Rattus norvegicus U3 small nucleolar RNA-interacting protein 2 (Rrp9)

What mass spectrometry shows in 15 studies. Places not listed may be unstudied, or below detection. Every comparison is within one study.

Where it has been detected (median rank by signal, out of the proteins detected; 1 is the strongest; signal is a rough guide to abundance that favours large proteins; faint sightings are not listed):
heart primordium  no. 1300 of 7200 (1 study)
R28 cells  no. 1200 of 4200 (1 study)
primitive heart tube  no. 1800 of 7100 (1 study)
INS-1 cells  no. 2200 of 5000 (1 study)
cardiomyocytes  no. 2000 of 4000 (1 study)
bone marrow mesenchymal stromal cells  no. 2800 of 7300 (1 study)
NR8383 cells  no. 2700 of 6000 (1 study)
RCS cells  no. 2300 of 3400 (1 study)
thymus  no. 2500 of 3800 (1 study)
atrial cardiomyocytes  no. 2900 of 4400 (1 study)
glomerulus  no. 3900 of 6200 (1 study)
lung  no. 4500 of 7600 (2 studies, 3000 to 6100)
INS-1E cells  no. 6700 of 10000 (1 study)

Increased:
bile acid diet (1% w/w, 10 days) vs control diet — colonic epithelial cells isolated from male Wistar Munich rats — 1.3× (n=5)
Tbx18 transduction vs GFP transduction — neonatal rat ventricular myocytes in culture — 1.3× (n=5)
Torin1 vs untreated, wild type — rat RCS chondrosarcoma cells — 1.5× (n=4)

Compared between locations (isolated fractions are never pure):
membrane fraction vs total lysate — Rattus norvegicus INS-1E cells — 2× higher (n=3)
nucleus vs total lysate — Rattus norvegicus INS-1E cells — 2.9× higher (n=3)